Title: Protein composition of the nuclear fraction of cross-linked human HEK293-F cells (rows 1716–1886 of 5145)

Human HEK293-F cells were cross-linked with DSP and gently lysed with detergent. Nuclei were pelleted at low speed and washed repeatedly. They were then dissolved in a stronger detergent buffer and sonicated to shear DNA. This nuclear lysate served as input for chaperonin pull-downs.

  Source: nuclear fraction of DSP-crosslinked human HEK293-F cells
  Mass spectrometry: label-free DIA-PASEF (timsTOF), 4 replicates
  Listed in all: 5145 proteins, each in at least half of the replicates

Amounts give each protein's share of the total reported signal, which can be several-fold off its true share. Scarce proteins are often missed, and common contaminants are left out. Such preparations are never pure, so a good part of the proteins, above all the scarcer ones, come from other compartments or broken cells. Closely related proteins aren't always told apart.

  ETFB Electron transfer flavoprotein subunit beta [P38117]; 59 ppm, annotated in: mitochondrion
  POP7 Ribonuclease P protein subunit p20 [O75817]; 59 ppm, annotated in: nucleus and nucleolus
  CWC27 Spliceosome-associated protein CWC27 homolog [Q6UX04]; 59 ppm, annotated in: nucleus
  ELOC Elongin-C [Q15369]; 59 ppm, annotated in: nucleus
  POLR1D DNA-directed RNA polymerases I and III subunit RPAC2 [P0DPB6]; 59 ppm, annotated in: nucleus and nucleolus
  TARS1 Threonine--tRNA ligase 1, cytoplasmic [P26639]; 58 ppm, annotated in: cytoplasm
  BRD8 Bromodomain-containing protein 8 [Q9H0E9]; 58 ppm, annotated in: nucleus
  NAB1 NGFI-A-binding protein 1 [Q13506]; 58 ppm, annotated in: nucleus
  TMED7 Transmembrane emp24 domain-containing protein 7 [Q9Y3B3]; 58 ppm, annotated in: endoplasmic reticulum and Golgi
  FNBP4 Formin-binding protein 4 [Q8N3X1]; 58 ppm
  SERPINH1 Serpin H1 [P50454]; 58 ppm, annotated in: endoplasmic reticulum
  TMEM33 Transmembrane protein 33 [P57088]; 58 ppm, annotated in: endoplasmic reticulum and melanosome
  VRK1 Serine/threonine-protein kinase VRK1 [Q99986]; 58 ppm, annotated in: nucleus and cytoplasm
  SMARCAD1 SWI/SNF-related matrix-associated actin-dependent regulator of chromatin subfamily A containing DEAD/H box 1 [Q9H4L7]; 58 ppm, annotated in: nucleus and chromosome
  ARPC1B Actin-related protein 2/3 complex subunit 1B [O15143]; 58 ppm, annotated in: cytoplasm and cytoskeleton
  ATP5F1D ATP synthase F(1) complex subunit delta, mitochondrial [P30049]; 58 ppm, annotated in: mitochondrion
  CYCS Cytochrome c [P99999]; 58 ppm, annotated in: mitochondrion
  PPIL2 RING-type E3 ubiquitin-protein ligase PPIL2 [Q13356]; 58 ppm, annotated in: nucleus
  SPCS2 Signal peptidase complex subunit 2 [Q15005]; 58 ppm, annotated in: endoplasmic reticulum
  DDT D-dopachrome decarboxylase [P30046]; 58 ppm, annotated in: cytoplasm
  YTHDF2 YTH domain-containing family protein 2 [Q9Y5A9]; 58 ppm, annotated in: cytoplasm and cytosol
  UBA2 SUMO-activating enzyme subunit 2 [Q9UBT2]; 58 ppm, annotated in: cytoplasm and nucleus
  MBD2 Methyl-CpG-binding domain protein 2 [Q9UBB5]; 58 ppm, annotated in: nucleus and chromosome
  METTL3 N(6)-adenosine-methyltransferase catalytic subunit METTL3 [Q86U44]; 58 ppm, annotated in: nucleus and cytoplasm
  ZC3HC1 Zinc finger C3HC-type protein 1 [Q86WB0]; 58 ppm, annotated in: nucleus
  MIER1 Mesoderm induction early response protein 1 [Q8N108]; 58 ppm, annotated in: nucleus and cytoplasm
  GSN Gelsolin [P06396]; 58 ppm, annotated in: cytoplasm and cytoskeleton
  ZRANB2 Zinc finger Ran-binding domain-containing protein 2 [O95218]; 58 ppm, annotated in: nucleus
  FAM98A Protein FAM98A [Q8NCA5]; 58 ppm
  PHF12 PHD finger protein 12 [Q96QT6]; 58 ppm, annotated in: nucleus
  THOC7 THO complex subunit 7 [Q6I9Y2]; 58 ppm, annotated in: cytoplasm and nucleus
  ENY2 Transcription and mRNA export factor ENY2 [Q9NPA8]; 58 ppm, annotated in: nucleus and nucleoplasm
  AMOTL1 Angiomotin-like protein 1 [Q8IY63]; 58 ppm, annotated in: cell junction and tight junction
  NRF1 Nuclear respiratory factor 1 [Q16656]; 58 ppm, annotated in: nucleus
  TAF2 Transcription initiation factor TFIID subunit 2 [Q6P1X5]; 57 ppm, annotated in: nucleus
  TSEN34 tRNA-splicing endonuclease subunit Sen34 [Q9BSV6]; 57 ppm, annotated in: nucleus and nucleolus
  MARCKSL1 MARCKS-related protein [P49006]; 57 ppm, annotated in: cytoplasm and cytoskeleton
  TLE5 TLE family member 5 [Q08117]; 57 ppm, annotated in: nucleus
  RAD54L2 Helicase ARIP4 [Q9Y4B4]; 57 ppm, annotated in: nucleus
  FANCD2 Fanconi anemia group D2 protein [Q9BXW9]; 57 ppm, annotated in: nucleus
  CBX2 Chromobox protein homolog 2 [Q14781]; 57 ppm, annotated in: nucleus and chromosome
  PHC1 Polyhomeotic-like protein 1 [P78364]; 57 ppm, annotated in: nucleus
  PRIM1 DNA primase small subunit [P49642]; 57 ppm
  TBP TATA-box-binding protein [P20226]; 57 ppm, annotated in: nucleus
  KDM2A Lysine-specific demethylase 2A [Q9Y2K7]; 57 ppm, annotated in: nucleus and nucleoplasm
  GPATCH8 G patch domain-containing protein 8 [Q9UKJ3]; 57 ppm
  PDCD6IP Programmed cell death 6-interacting protein [Q8WUM4]; 57 ppm, annotated in: cytoplasm and cytosol
  HSF1 Heat shock factor protein 1 [Q00613]; 57 ppm, annotated in: nucleus and cytoplasm
  KAT14 Cysteine-rich protein 2-binding protein [Q9H8E8]; 57 ppm, annotated in: nucleus and cytoplasm
  SGF29 SAGA-associated factor 29 [Q96ES7]; 57 ppm, annotated in: nucleus
  PPWD1 Peptidylprolyl isomerase domain and WD repeat-containing protein 1 [Q96BP3]; 57 ppm, annotated in: nucleus
  IPO9 Importin-9 [Q96P70]; 56 ppm, annotated in: cytoplasm and nucleus
  ATAD1 Outer mitochondrial transmembrane helix translocase [Q8NBU5]; 56 ppm, annotated in: mitochondrion and peroxisome
  UBE2L3 Ubiquitin-conjugating enzyme E2 L3 [P68036]; 56 ppm, annotated in: nucleus and cytoplasm
  POLR1B DNA-directed RNA polymerase I subunit RPA2 [Q9H9Y6]; 56 ppm, annotated in: nucleus and nucleolus
  RIOX2 Ribosomal oxygenase 2 [Q8IUF8]; 56 ppm, annotated in: nucleus and nucleolus
  DNTTIP1 Deoxynucleotidyltransferase terminal-interacting protein 1 [Q9H147]; 56 ppm, annotated in: nucleus
  UQCRQ Cytochrome b-c1 complex subunit 8 [O14949]; 56 ppm, annotated in: mitochondrion
  TIPRL TIP41-like protein [O75663]; 56 ppm, annotated in: cytoplasm
  ERC1 ELKS/Rab6-interacting/CAST family member 1 [Q8IUD2]; 56 ppm, annotated in: cytoplasm and cytoskeleton
  ESYT1 Extended synaptotagmin-1 [Q9BSJ8]; 56 ppm, annotated in: endoplasmic reticulum and cell membrane
  HMGN5 High mobility group nucleosome-binding domain-containing protein 5 [P82970]; 56 ppm, annotated in: nucleus
  SAP130 Sin3A associated protein 130 [A0A2R8YDB8]; 56 ppm
  MORC2 ATPase MORC2 [Q9Y6X9]; 56 ppm, annotated in: nucleus and cytoplasm
  REXO1 RNA exonuclease 1 homolog [Q8N1G1]; 56 ppm, annotated in: nucleus
  SETD2 Histone-lysine N-methyltransferase SETD2 [Q9BYW2]; 56 ppm, annotated in: nucleus and chromosome
  HEXIM1 Protein HEXIM1 [O94992]; 56 ppm, annotated in: nucleus and cytoplasm
  GPC4 Glypican-4 [O75487]; 56 ppm, annotated in: cell membrane and secreted
  RNASEH2A Ribonuclease H2 subunit A [O75792]; 56 ppm, annotated in: nucleus
  NDUFAF3 NADH dehydrogenase [ubiquinone] 1 alpha subcomplex assembly factor 3 [Q9BU61]; 55 ppm, annotated in: nucleus and mitochondrion
  ATR Serine/threonine-protein kinase ATR [Q13535]; 55 ppm, annotated in: nucleus and chromosome
  SUMO3 Small ubiquitin-related modifier 3 [P55854]; 55 ppm, annotated in: cytoplasm and nucleus
  COPS5 COP9 signalosome complex subunit 5 [Q92905]; 55 ppm, annotated in: cytoplasm and cytosol
  URB1 Nucleolar pre-ribosomal-associated protein 1 [O60287]; 55 ppm, annotated in: nucleus and nucleolus
  TMEM201 Transmembrane protein 201 [Q5SNT2]; 55 ppm, annotated in: nucleus and cytoplasm
  PDIA3 Protein disulfide-isomerase A3 [P30101]; 55 ppm, annotated in: endoplasmic reticulum and melanosome
  SRP72 Signal recognition particle subunit SRP72 [O76094]; 55 ppm, annotated in: cytoplasm and endoplasmic reticulum
  STAG1 Cohesin subunit SA-1 [Q8WVM7]; 55 ppm, annotated in: nucleus and chromosome
  HMGN3 High mobility group nucleosome-binding domain-containing protein 3 [Q15651]; 55 ppm, annotated in: nucleus
  OLA1 Obg-like ATPase 1 [Q9NTK5]; 55 ppm, annotated in: cytoplasm and nucleus
  MLH1 DNA mismatch repair protein Mlh1 [P40692]; 55 ppm, annotated in: nucleus and chromosome
  TMEM214 Transmembrane protein 214 [Q6NUQ4]; 55 ppm, annotated in: endoplasmic reticulum
  EPS15L1 Epidermal growth factor receptor substrate 15-like 1 [A0AAQ5BI61]; 55 ppm
  NUCKS1 Nuclear ubiquitous casein and cyclin-dependent kinase substrate 1 [Q9H1E3]; 55 ppm, annotated in: nucleus and chromosome
  WDR26 WD repeat-containing protein 26 [A0A499FIZ0]; 55 ppm
  KIF20A Kinesin-like protein KIF20A [O95235]; 55 ppm, annotated in: Golgi and cytoplasm
  DHX34 Probable ATP-dependent RNA helicase DHX34 [Q14147]; 55 ppm
  MRPL49 Large ribosomal subunit protein mL49 [Q13405]; 55 ppm, annotated in: mitochondrion
  EIF3G Eukaryotic translation initiation factor 3 subunit G [O75821]; 55 ppm, annotated in: cytoplasm and nucleus
  COPS2 COP9 signalosome complex subunit 2 [P61201]; 55 ppm, annotated in: cytoplasm and nucleus
  LLGL1 Lethal(2) giant larvae protein homolog 1 [Q15334]; 54 ppm, annotated in: early endosome membrane and Golgi
  DAXX Death domain-associated protein 6 [Q9UER7]; 54 ppm, annotated in: cytoplasm and nucleus
  SNAP23 Synaptosomal-associated protein 23 [O00161]; 54 ppm, annotated in: cell membrane and synapse
  DUT Deoxyuridine 5'-triphosphate nucleotidohydrolase [H0YNW5]; 54 ppm
  NCAPD2 Condensin complex subunit 1 [Q15021]; 54 ppm, annotated in: nucleus and cytoplasm
  FARSB Phenylalanine--tRNA ligase beta subunit [Q9NSD9]; 54 ppm, annotated in: cytoplasm
  CHCHD6 MICOS complex subunit MIC25 [Q9BRQ6]; 54 ppm, annotated in: mitochondrion
  HDAC3 Histone deacetylase 3 [O15379]; 54 ppm, annotated in: nucleus and chromosome
  TAF10 Transcription initiation factor TFIID subunit 10 [Q12962]; 54 ppm, annotated in: nucleus
  KIF20B Kinesin-like protein KIF20B [Q96Q89]; 54 ppm, annotated in: nucleus and cytoplasm
  TUBG1 Tubulin gamma-1 chain [P23258]; 54 ppm, annotated in: cytoplasm and cytoskeleton
  PRKRA Interferon-inducible double-stranded RNA-dependent protein kinase activator A [O75569]; 54 ppm, annotated in: cytoplasm and perinuclear region
  STMN1 Stathmin [P16949]; 54 ppm, annotated in: cytoplasm and cytoskeleton
  MED14 Mediator of RNA polymerase II transcription subunit 14 [O60244]; 54 ppm, annotated in: nucleus
  TADA1 Transcriptional adapter 1 [Q96BN2]; 54 ppm, annotated in: nucleus
  BOD1L1 Biorientation of chromosomes in cell division protein 1-like 1 [Q8NFC6]; 54 ppm, annotated in: chromosome
  TONSL Tonsoku-like protein [Q96HA7]; 54 ppm, annotated in: nucleus and chromosome
  RBM45 RNA-binding protein 45 [Q8IUH3]; 54 ppm, annotated in: cytoplasm and nucleus
  SUV39H1 Histone-lysine N-methyltransferase SUV39H1 [O43463]; 54 ppm, annotated in: nucleus and nucleoplasm
  GNPDA1 Glucosamine-6-phosphate deaminase 1 [P46926]; 54 ppm, annotated in: cytoplasm
  ATP2C1 Calcium-transporting ATPase type 2C member 1 [P98194]; 54 ppm, annotated in: Golgi
  CHD7 Chromodomain-helicase-DNA-binding protein 7 [Q9P2D1]; 54 ppm, annotated in: nucleus and nucleolus
  BEND3 BEN domain-containing protein 3 [Q5T5X7]; 54 ppm, annotated in: nucleus and nucleolus
  FAM169A Soluble lamin-associated protein of 75 kDa [Q9Y6X4]; 54 ppm, annotated in: nucleus
  DRG1 Developmentally-regulated GTP-binding protein 1 [Q9Y295]; 53 ppm, annotated in: nucleus and cytoplasm
  NME3 Nucleoside diphosphate kinase 3 [Q13232]; 53 ppm, annotated in: mitochondrion and cytoplasm
  TERF2 Telomeric repeat-binding factor 2 [Q15554]; 53 ppm, annotated in: nucleus and chromosome
  NFIC Nuclear factor 1 C-type [P08651]; 53 ppm, annotated in: nucleus
  TM7SF2 Delta(14)-sterol reductase TM7SF2 [O76062]; 53 ppm, annotated in: microsome membrane and endoplasmic reticulum
  MRPL21 Large ribosomal subunit protein bL21m [Q7Z2W9]; 53 ppm, annotated in: mitochondrion
  MED13 Mediator of RNA polymerase II transcription subunit 13 [Q9UHV7]; 53 ppm, annotated in: nucleus
  SETDB1 Histone-lysine N-methyltransferase SETDB1 [Q15047]; 53 ppm, annotated in: nucleus and cytoplasm
  MAX Protein max [P61244]; 53 ppm, annotated in: nucleus and cell projection
  POLR1E DNA-directed RNA polymerase I subunit RPA49 [Q9GZS1]; 53 ppm, annotated in: nucleus and nucleolus
  DUS3L tRNA-dihydrouridine(47) synthase [NAD(P)(+)]-like [Q96G46]; 53 ppm
  TAF5L TAF5-like RNA polymerase II p300/CBP-associated factor-associated factor 65 kDa subunit 5L [O75529]; 53 ppm, annotated in: nucleus
  MRPL14 Large ribosomal subunit protein uL14m [Q6P1L8]; 53 ppm, annotated in: mitochondrion
  CCNT1 Cyclin-T1 [O60563]; 53 ppm, annotated in: nucleus
  PKP2 Plakophilin-2 [Q99959]; 53 ppm, annotated in: nucleus and cell junction
  PSMG1 Proteasome assembly chaperone 1 [O95456]; 53 ppm, annotated in: cytoplasm and endoplasmic reticulum
  ERCC3 General transcription and DNA repair factor IIH helicase/translocase subunit XPB [P19447]; 53 ppm, annotated in: nucleus
  TCEAL4 Transcription elongation factor A protein-like 4 [Q96EI5]; 53 ppm, annotated in: nucleus
  SPTLC1 Serine palmitoyltransferase 1 [O15269]; 53 ppm, annotated in: endoplasmic reticulum
  BCCIP BRCA2 and CDKN1A-interacting protein [Q9P287]; 53 ppm, annotated in: nucleus and cytoplasm
  SENP1 Sentrin-specific protease 1 [Q9P0U3]; 53 ppm, annotated in: nucleus and cytoplasm
  CWF19L1 CWF19-like protein 1 [Q69YN2]; 53 ppm
  AP1G1 AP-1 complex subunit gamma-1 [O43747]; 52 ppm, annotated in: Golgi and cytoplasmic vesicle
  GNL3L Guanine nucleotide-binding protein-like 3-like protein [Q9NVN8]; 52 ppm, annotated in: nucleus and nucleolus
  HSDL1 Inactive hydroxysteroid dehydrogenase-like protein 1 [Q3SXM5]; 52 ppm, annotated in: mitochondrion
  PHAX Phosphorylated adapter RNA export protein [Q9H814]; 52 ppm, annotated in: nucleus and nucleoplasm
  MRPS16 Small ribosomal subunit protein bS16m [Q9Y3D3]; 52 ppm, annotated in: mitochondrion
  ZBED1 E3 SUMO-protein ligase ZBED1 [O96006]; 52 ppm, annotated in: nucleus and pml body
  ATP6V1A V-type proton ATPase catalytic subunit A [P38606]; 52 ppm, annotated in: cytoplasm and cytosol
  PHRF1 PHD and RING finger domain-containing protein 1 [Q9P1Y6]; 52 ppm
  NFYA Nuclear transcription factor Y subunit alpha [P23511]; 52 ppm, annotated in: nucleus
  PREB Guanine nucleotide-exchange factor SEC12 [Q9HCU5]; 52 ppm, annotated in: endoplasmic reticulum and nucleus
  AHSA1 Activator of 90 kDa heat shock protein ATPase homolog 1 [O95433]; 52 ppm, annotated in: cytoplasm and cytosol
  MRPL10 Large ribosomal subunit protein uL10m [Q7Z7H8]; 52 ppm, annotated in: mitochondrion
  FOXP1 Forkhead box protein P1 [Q9H334]; 52 ppm, annotated in: nucleus
  TRMT1 tRNA (guanine(26)-N(2))-dimethyltransferase [Q9NXH9]; 52 ppm, annotated in: mitochondrion and nucleus
  FSCN1 Fascin [Q16658]; 52 ppm, annotated in: cytoplasm and cytosol
  STRN Striatin [O43815]; 52 ppm, annotated in: cytoplasm and membrane
  PARN Poly(A)-specific ribonuclease PARN [O95453]; 52 ppm, annotated in: nucleus and cytoplasm
  SAE1 SUMO-activating enzyme subunit 1 [Q9UBE0]; 52 ppm, annotated in: nucleus
  ANLN Anillin [Q9NQW6]; 52 ppm, annotated in: nucleus and cytoplasm
  ACP1 Low molecular weight phosphotyrosine protein phosphatase [P24666]; 52 ppm, annotated in: cytoplasm
  PPP2R2A Serine/threonine-protein phosphatase 2A 55 kDa regulatory subunit B alpha isoform [P63151]; 52 ppm
  PITPNB Phosphatidylinositol transfer protein beta isoform [P48739]; 52 ppm, annotated in: Golgi and endoplasmic reticulum
  INTS7 Integrator complex subunit 7 [Q9NVH2]; 51 ppm, annotated in: nucleus and chromosome
  PEF1 Peflin [Q9UBV8]; 51 ppm, annotated in: cytoplasm and endoplasmic reticulum
  NEPRO Nucleolus and neural progenitor protein [Q6NW34]; 51 ppm, annotated in: nucleus and nucleolus
  CSRP1 Cysteine and glycine-rich protein 1 [P21291]; 51 ppm, annotated in: nucleus
  MTDH Protein LYRIC [Q86UE4]; 51 ppm, annotated in: endoplasmic reticulum and nucleus
  FBXO22 F-box only protein 22 [Q8NEZ5]; 51 ppm, annotated in: cytoplasm and nucleus
  EEA1 Early endosome antigen 1 [Q15075]; 51 ppm, annotated in: cytoplasm and early endosome membrane
  MT-ND4 NADH-ubiquinone oxidoreductase chain 4 [P03905]; 51 ppm, annotated in: mitochondrion
  TM9SF4 Transmembrane 9 superfamily member 4 [Q92544]; 51 ppm, annotated in: membrane and Golgi
  RPF1 Ribosome production factor 1 [Q9H9Y2]; 51 ppm, annotated in: nucleus and nucleolus
  RRP7A Ribosomal RNA-processing protein 7 homolog A [Q9Y3A4]; 51 ppm, annotated in: nucleus and nucleolus
  AIMP2 Aminoacyl tRNA synthase complex-interacting multifunctional protein 2 [Q13155]; 51 ppm, annotated in: cytoplasm and cytosol
  TRMT2A tRNA (uracil-5-)-methyltransferase homolog A [Q8IZ69]; 51 ppm, annotated in: cytoplasm and cytosol